Danio rerio Centromere protein U (cenpu) [A0A8M9QPA0]

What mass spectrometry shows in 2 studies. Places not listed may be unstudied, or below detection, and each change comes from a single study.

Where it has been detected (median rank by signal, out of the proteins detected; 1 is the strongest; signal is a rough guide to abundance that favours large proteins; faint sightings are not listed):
* sperm | no. 2100 of 4700 (1 study)

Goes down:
* zebrafish PAC2 embryonic cell line cultured cells; day 28 (late stationary phase) vs day 4 (early exponential phase): quantified only in day 4 (n=3)
* zebrafish PAC2 embryonic cell line cultured cells; day 18 (early stationary phase) vs day 7 (mid-exponential phase): quantified only in day 7 (n=3)